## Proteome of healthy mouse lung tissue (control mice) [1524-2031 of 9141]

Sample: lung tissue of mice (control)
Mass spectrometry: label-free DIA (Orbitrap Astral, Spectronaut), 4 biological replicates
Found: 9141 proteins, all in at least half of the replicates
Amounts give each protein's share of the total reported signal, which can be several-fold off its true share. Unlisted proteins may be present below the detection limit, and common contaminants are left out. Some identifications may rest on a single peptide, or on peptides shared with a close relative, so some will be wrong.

1524. Lman1	0.012%
1525. Pltp	0.012%
1526. Rps15	0.012%
1527. Sarg	0.012%
1528. Sub1	0.012%
1529. Slc25a24	0.012%
1530. Eif3g	0.012%
1531. Gstz1	0.012%
1532. Isoc1	0.012%
1533. Dnajc3	0.012%
1534. Mtnd1	0.012%
1535. Rpl15	0.012%
1536. Lrpap1	0.012%
1537. Safb2	0.012%
1538. Slc25a13	0.012%
1539. Ubl3	0.012%
1540. Dctn6	0.012%
1541. Lactb2	0.012%
1542. Diaph2	0.012%
1543. Ero1a	0.012%
1544. Atg7	0.012%
1545. Mmaa	0.012%
1546. Tnnt2	0.012%
1547. Mup2	0.012%
1548. Psmd13	0.012%
1549. Lcn2	0.012%
1550. Eif2s2	0.012%
1551. Myo18a	0.012%
1552. Ptpn11	0.012%
1553. Psmd3	0.012%
1554. Qki	0.012%
1555. Map1lc3b	0.012%
1556. Cdc42bpg	0.012%
1557. Iars2	0.012%
1558. Ccdc22	0.012%
1559. Mecp2	0.012%
1560. Add3	0.012%
1561. Eps8l2	0.012%
1562. Snrpd2	0.012%
1563. Galk2	0.012%
1564. Cdc5l	0.012%
1565. Rps17	0.012%
1566. Sae1	0.012%
1567. Col4a1	0.012%
1568. Psmd5	0.012%
1569. Cspg4	0.012%
1570. Ndufb7	0.012%
1571. Parp1	0.012%
1572. Guk1	0.012%
1573. Ybx1	0.012%
1574. Cyp2d26	0.012%
1575. Dnaja2	0.012%
1576. Prpf19	0.012%
1577. Sf3b2	0.012%
1578. Mycbp	0.012%
1579. Csk	0.012%
1580. Rab3d	0.012%
1581. Apip	0.012%
1582. Clec14a	0.012%
1583. Nptn	0.012%
1584. Erh	0.012%
1585. Fdps	0.012%
1586. Mlec	0.012%
1587. Pea15	0.012%
1588. Itga6	0.012%
1589. Cad	0.012%
1590. Rpa1	0.012%
1591. Tars1	0.012%
1592. Tnks1bp1	0.012%
1593. Rragc	0.012%
1594. Slc34a2	0.012%
1595. Gps1	0.012%
1596. Baz2a	0.012%
1597. Reep5	0.012%
1598. Ugt1a6	0.012%
1599. Ndufa6	0.012%
1600. Igfbp7	0.012%
1601. Atp2b4	0.012%
1602. Pxn	0.012%
1603. Pdpn	0.012%
1604. Cfb	0.011%
1605. Ptpn12	0.011%
1606. Cd82	0.011%
1607. Rpl34	0.011%
1608. Nit2	0.011%
1609. Enpp4	0.011%
1610. Plxdc2	0.011%
1611. Nqo2	0.011%
1612. Smarcc2	0.011%
1613. Upf1	0.011%
1614. Impdh2	0.011%
1615. Epb41l3	0.011%
1616. Ly6a	0.011%
1617. Ppt1	0.011%
1618. Farsa	0.011%
1619. Stat3	0.011%
1620. Psmb9	0.011%
1621. Elob	0.011%
1622. Prps2	0.011%
1623. Niban1	0.011%
1624. Mcts1	0.011%
1625. Napsa	0.011%
1626. Stxbp3	0.011%
1627. Ap3d1	0.011%
1628. Agk	0.011%
1629. Fkbp9	0.011%
1630. Pard6g	0.011%
1631. Magi3	0.011%
1632. Gapvd1	0.011%
1633. Ndufa2	0.011%
1634. Aip	0.011%
1635. Ninl	0.011%
1636. Ppme1	0.011%
1637. Hmgcl	0.011%
1638. Hspa12a	0.011%
1639. Hnrnpll	0.011%
1640. Acot7	0.011%
1641. Ptpn9	0.011%
1642. Hdgfl2	0.011%
1643. Il1rap	0.011%
1644. Nono	0.011%
1645. Tax1bp3	0.011%
1646. P01631 Ig kappa chain V-II region 26-10	0.011%
1647. Prrc2c	0.011%
1648. C4b	0.011%
1649. Pacs1	0.011%
1650. Slc3a2	0.011%
1651. Tmem30a	0.011%
1652. Myo1e	0.011%
1653. Hip1	0.011%
1654. Plcg1	0.011%
1655. Xpnpep1	0.011%
1656. Rpl35	0.011%
1657. Ptgr2	0.011%
1658. C8g	0.011%
1659. Cops4	0.011%
1660. Dhrs1	0.011%
1661. Eif3h	0.011%
1662. mt-Nd3	0.011%
1663. Fbn1	0.011%
1664. Ctsz	0.011%
1665. Rtn3	0.011%
1666. Ech1	0.011%
1667. Nck1	0.011%
1668. Plch1	0.011%
1669. Gca	0.011%
1670. Ccar2	0.011%
1671. Eif4a2	0.011%
1672. Tmem33	0.011%
1673. Ppp6r3	0.011%
1674. Cyria	0.011%
1675. Ddx6	0.011%
1676. Tubb1	0.011%
1677. U2af1	0.011%
1678. Camk1	0.011%
1679. Tgfbi	0.011%
1680. Art4	0.011%
1681. Gfus	0.011%
1682. Lamtor5	0.011%
1683. Rap2a	0.011%
1684. Pafah1b3	0.011%
1685. H2ac21	0.011%
1686. Pfkp	0.011%
1687. Scfd1	0.011%
1688. Unc45a	0.011%
1689. Chchd3	0.011%
1690. Lnpep	0.011%
1691. Mospd2	0.011%
1692. Hras	0.011%
1693. Msi2	0.011%
1694. Cldn7	0.011%
1695. Ank3	0.011%
1696. Chd4	0.011%
1697. Sec61a2	0.011%
1698. Cnpy2	0.011%
1699. Vps29	0.011%
1700. D8Ertd738e	0.011%
1701. Gcn1	0.011%
1702. Clint1	0.011%
1703. Vasp	0.011%
1704. Apoc3	0.011%
1705. Clpp	0.011%
1706. Agpat3	0.011%
1707. Pdhx	0.011%
1708. Prkaa1	0.011%
1709. RTRAF	0.011%
1710. Ndufs2	0.011%
1711. Gvin1	0.011%
1712. Tmem65	0.011%
1713. Ndufs4	0.011%
1714. Srrt	0.011%
1715. Lsm4	0.011%
1716. Numa1	0.011%
1717. Cops6	0.011%
1718. Arl8a	0.011%
1719. Bag5	0.011%
1720. Fmo3	0.011%
1721. Lama3	0.011%
1722. Pdap1	0.011%
1723. Pfdn6	0.011%
1724. Itgav	0.011%
1725. Sf3a1	0.011%
1726. Ube2l6	0.011%
1727. Klc4	0.011%
1728. Sort1	0.011%
1729. Naga	0.011%
1730. Ptprc	0.011%
1731. Tagln3	0.011%
1732. Huwe1	0.011%
1733. Puf60	0.011%
1734. Ppp2r5c	0.011%
1735. Col14a1	0.01%
1736. Pgm3	0.01%
1737. Pitpnb	0.01%
1738. Sp100	0.01%
1739. Osbp	0.01%
1740. Gosr2	0.01%
1741. Csnk1a1	0.01%
1742. Bpnt1	0.01%
1743. Dhrs7b	0.01%
1744. Ndufa3	0.01%
1745. Fgd5	0.01%
1746. Rab8a	0.01%
1747. Mettl26	0.01%
1748. Poglut3	0.01%
1749. Cxcl15	0.01%
1750. Lamc2	0.01%
1751. Noc2l	0.01%
1752. Pabpn1	0.01%
1753. Ppp3r1	0.01%
1754. Gmppb	0.01%
1755. Rps6ka3	0.01%
1756. Shmt2	0.01%
1757. Rcc1	0.01%
1758. Mup18	0.01%
1759. Gsta2	0.01%
1760. Ttll12	0.01%
1761. Qsox1	0.01%
1762. Lars1	0.01%
1763. Psip1	0.01%
1764. Ptrh2	0.01%
1765. Tln2	0.01%
1766. Pdk3	0.01%
1767. Zmpste24	0.01%
1768. Cox6a1	0.01%
1769. Strn3	0.01%
1770. Nfib	0.01%
1771. Tmem167a	0.01%
1772. Orm1	0.01%
1773. Nhlrc2	0.01%
1774. Ykt6	0.01%
1775. Cyp2d11	0.01%
1776. Aprt	0.01%
1777. Serpina3n	0.01%
1778. Tiprl	0.01%
1779. Eno3	0.01%
1780. Dnaja3	0.01%
1781. Phgdh	0.01%
1782. Capn8	0.01%
1783. Paip1	0.01%
1784. Apmap	0.01%
1785. Ptgr3	0.01%
1786. Aimp1	0.01%
1787. Npepl1	0.01%
1788. Pnmt	0.01%
1789. Spag9	0.01%
1790. Acox1	0.01%
1791. Nmt1	0.01%
1792. Eif3k	0.01%
1793. Adprh	0.01%
1794. Csde1	0.01%
1795. Pals1	0.01%
1796. Ctbp1	0.01%
1797. Erbin	0.01%
1798. Ndufb3	0.01%
1799. Srprb	0.01%
1800. Ndufa12	0.01%
1801. Osbpl9	0.01%
1802. Exoc2	0.01%
1803. Rgcc	0.01%
1804. Fetub	0.01%
1805. Brcc3dc	0.01%
1806. Mtmr2	0.01%
1807. Dguok	0.01%
1808. Coro7	0.01%
1809. Ncstn	0.01%
1810. Nmi	0.01%
1811. Mob4	0.01%
1812. Ckmt1	0.01%
1813. Cpq	0.01%
1814. Fblim1	0.01%
1815. Bak1	0.01%
1816. Chmp5	0.01%
1817. Chp1	0.0099%
1818. Camk2g	0.0099%
1819. Ecpas	0.0099%
1820. Rangap1	0.0099%
1821. Ambp	0.0099%
1822. Slc12a4	0.0099%
1823. Spcs1	0.0099%
1824. Colgalt1	0.0099%
1825. Camp	0.0099%
1826. Skic8	0.0099%
1827. Grb2	0.0099%
1828. Oplah	0.0099%
1829. Casp3	0.0098%
1830. Git2	0.0098%
1831. Psmb5	0.0098%
1832. Scel	0.0098%
1833. Mydgf	0.0098%
1834. Fxyd1	0.0098%
1835. Dpt	0.0098%
1836. Tmco1	0.0098%
1837. Gatd1	0.0098%
1838. Impdh1	0.0098%
1839. Arfip1	0.0098%
1840. Phyhip	0.0098%
1841. Adpgk	0.0098%
1842. Apoc4	0.0098%
1843. Ndufb5	0.0098%
1844. Tollip	0.0098%
1845. Ptk2	0.0097%
1846. Hsph1	0.0097%
1847. Ruvbl2	0.0097%
1848. Bzw1	0.0097%
1849. Opa1	0.0097%
1850. Twf2	0.0097%
1851. Vps26b	0.0097%
1852. Fbl	0.0097%
1853. Mtch1	0.0097%
1854. Nedd4l	0.0097%
1855. Tap1	0.0097%
1856. Mtap	0.0097%
1857. Ifitm3	0.0097%
1858. Afg3l2	0.0097%
1859. Npnt	0.0097%
1860. Ak2	0.0097%
1861. Usp9x	0.0096%
1862. Syngr2	0.0096%
1863. Arpc1a	0.0096%
1864. Smarca5	0.0096%
1865. Syne1	0.0096%
1866. Slc29a1	0.0096%
1867. Col4a3	0.0096%
1868. Dhrs4	0.0096%
1869. Ndufs7	0.0096%
1870. Tspan18	0.0096%
1871. Nudt21	0.0096%
1872. Cog4	0.0096%
1873. Ppa1	0.0096%
1874. Fnta	0.0095%
1875. Rhot1	0.0095%
1876. Eif3l	0.0095%
1877. Rab21	0.0095%
1878. Ndufa7	0.0095%
1879. Ano10	0.0095%
1880. Tcerg1	0.0095%
1881. Sugt1	0.0095%
1882. Snrnp40	0.0095%
1883. Vps25	0.0095%
1884. Nup93	0.0095%
1885. Usp4	0.0095%
1886. Ago1	0.0094%
1887. Rad21	0.0094%
1888. Vps36	0.0094%
1889. Ldb3	0.0094%
1890. C6	0.0094%
1891. Serpind1	0.0094%
1892. Col12a1	0.0094%
1893. Lpcat3	0.0094%
1894. Dtd2	0.0094%
1895. Srsf10	0.0094%
1896. Atp5f1e	0.0094%
1897. Plpbp	0.0094%
1898. Vsnl1	0.0094%
1899. Pds5b	0.0094%
1900. Stx12	0.0094%
1901. Fkbp3	0.0094%
1902. Lima1	0.0094%
1903. Acyp2	0.0094%
1904. Git1	0.0094%
1905. M6pr	0.0094%
1906. Gorasp2	0.0093%
1907. Tnni3	0.0093%
1908. Aldh1l2	0.0093%
1909. Atp6v0a1	0.0093%
1910. Serbp1	0.0093%
1911. Bles03	0.0093%
1912. Trappc5	0.0093%
1913. Smarcc1	0.0093%
1914. Actr10	0.0093%
1915. Ano6	0.0093%
1916. Prkaca	0.0093%
1917. Dazap1	0.0093%
1918. Dnajc8	0.0093%
1919. Vta1	0.0093%
1920. Sec61b	0.0093%
1921. Ppp2r2a	0.0093%
1922. Cd74	0.0093%
1923. Ablim3	0.0092%
1924. Nisch	0.0092%
1925. Scamp1	0.0092%
1926. Gcdh	0.0092%
1927. Trnt1	0.0092%
1928. Kif2a	0.0092%
1929. QNG1	0.0092%
1930. Metap2	0.0092%
1931. Vapb	0.0092%
1932. Cstf2	0.0092%
1933. Sord	0.0092%
1934. Azgp1	0.0091%
1935. Cyb5b	0.0091%
1936. Pfas	0.0091%
1937. Dysf	0.0091%
1938. Sec23a	0.0091%
1939. Mtco1	0.0091%
1940. Dctn4	0.0091%
1941. Numb	0.0091%
1942. Usp18	0.0091%
1943. Uchl5	0.0091%
1944. Tmem163	0.0091%
1945. Rheb	0.0091%
1946. Btf3l4	0.0091%
1947. Bnip2	0.0091%
1948. Bag6	0.0091%
1949. Itga2	0.0091%
1950. Thop1	0.0091%
1951. Trappc1	0.0091%
1952. Supt16h	0.009%
1953. Sumo3	0.009%
1954. Sdhd	0.009%
1955. Gstm5	0.009%
1956. Timm50	0.009%
1957. Vbp1	0.009%
1958. Laptm4b	0.009%
1959. Mesd	0.009%
1960. Tsr2	0.009%
1961. Ankrd13a	0.009%
1962. Mat2b	0.009%
1963. Actn2	0.009%
1964. Dock4	0.009%
1965. Hck	0.009%
1966. Fmnl2	0.009%
1967. Acss2	0.009%
1968. Cybb	0.0089%
1969. Sumo2	0.0089%
1970. Pfdn2	0.0089%
1971. Csnk2a1	0.0089%
1972. Lrch1	0.0089%
1973. Emilin1	0.0089%
1974. Nop56	0.0089%
1975. Plcg2	0.0089%
1976. Klc1	0.0089%
1977. Plp2	0.0089%
1978. Luc7l2	0.0089%
1979. Mapk14	0.0088%
1980. Nek9	0.0088%
1981. Srp54	0.0088%
1982. Ppa2	0.0088%
1983. Tmem205	0.0088%
1984. Hmga1	0.0088%
1985. Ifi35	0.0088%
1986. Inpp5b	0.0088%
1987. As3mt	0.0088%
1988. Sarnp	0.0088%
1989. Pofut1	0.0088%
1990. Akr1b7	0.0088%
1991. Rerg	0.0088%
1992. Pcyt1a	0.0087%
1993. Acap2	0.0087%
1994. Dtna	0.0087%
1995. Hnrnpul1	0.0087%
1996. Mrc2	0.0087%
1997. Dnah5	0.0087%
1998. Cmas	0.0087%
1999. Homer3	0.0087%
2000. Epn3	0.0087%
2001. Pfdn5	0.0087%
2002. Mtx2	0.0087%
2003. Ecscr	0.0087%
2004. Mdp1	0.0087%
2005. Abhd16a	0.0087%
2006. Plek	0.0087%
2007. Osbpl10	0.0086%
2008. Dhrs11	0.0086%
2009. Lamtor2	0.0086%
2010. Ubqln1	0.0086%
2011. Txn2	0.0086%
2012. Arhgdib	0.0086%
2013. Pdxdc1	0.0086%
2014. Snrpd1	0.0086%
2015. Cdo1	0.0086%
2016. Gde1	0.0086%
2017. Ogfod3	0.0086%
2018. Abce1	0.0086%
2019. Ece1	0.0085%
2020. P01786 Ig heavy chain V region MOPC 47A	0.0085%
2021. Dctn5	0.0085%
2022. Plbd2	0.0085%
2023. Vkorc1l1	0.0085%
2024. G3bp1	0.0085%
2025. Dync1i2	0.0085%
2026. Fah	0.0085%
2027. Prrc1	0.0085%
2028. Cask	0.0085%
2029. Eif2a	0.0085%
2030. Mtor	0.0085%
2031. Gpt	0.0084%